Title: Heart mitochondria from Bdh1 knockout versus wild-type mice under ad libitum feeding

This comparison uses heart mitochondria from ad libitum-fed mice that lack BDH1 in heart and skeletal muscle, against wild-type controls. BDH1 is the mitochondrial enzyme that oxidizes beta-hydroxybutyrate, the main circulating ketone body.

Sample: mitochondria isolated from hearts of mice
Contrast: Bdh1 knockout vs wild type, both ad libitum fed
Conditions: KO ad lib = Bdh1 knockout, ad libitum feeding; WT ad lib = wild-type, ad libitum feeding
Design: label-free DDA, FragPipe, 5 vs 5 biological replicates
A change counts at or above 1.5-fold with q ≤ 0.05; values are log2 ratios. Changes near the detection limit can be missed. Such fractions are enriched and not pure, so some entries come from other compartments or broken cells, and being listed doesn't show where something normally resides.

Of 815 proteins compared, none was higher and 1 lower in “KO ad lib” than in “WT ad lib”.

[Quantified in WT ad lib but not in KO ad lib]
{"gene": "Bdh1", "protein_name": "D-beta-hydroxybutyrate dehydrogenase, mitochondrial", "replicates_detected": "5/5"}

BDH1 is not detected in the knockout, confirming the deletion.